## SMARCD2 (SWI/SNF related, matrix associated, actin dependent regulator of chromatin, subfamily d, member 2), Sus scrofa

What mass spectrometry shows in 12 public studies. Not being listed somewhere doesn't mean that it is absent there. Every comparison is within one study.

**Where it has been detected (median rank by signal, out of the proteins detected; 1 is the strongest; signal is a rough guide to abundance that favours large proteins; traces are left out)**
- ileum: no. 1600 of 3300 (1 study)
- pancreatic ductal organoids: no. 2600 of 8300 (1 study)
- anterior pituitary cells: no. 2400 of 6400 (1 study)
- peripheral blood mononuclear cells: no. 1600 of 2800 (1 study)
- cecum: no. 1800 of 3500 (1 study)
- stomach pylorus: no. 1800 of 3000 (1 study)
- lung: no. 2700 of 6100 (1 study)
- jejunum: no. 2200 of 3500 (1 study)
- distal colon: no. 2100 of 3200 (1 study)
- pancreas: no. 3100 of 6500 (2 studies, 2800 to 3300)
- pituitary gland: no. 3300 of 6400 (1 study)
- liver: no. 3100 of 5600 (1 study)
- lung: no. 2900 of 4600 (1 study)
- endometrium: no. 3300 of 5100 (1 study)
- right atrium: no. 3500 of 5200 (1 study)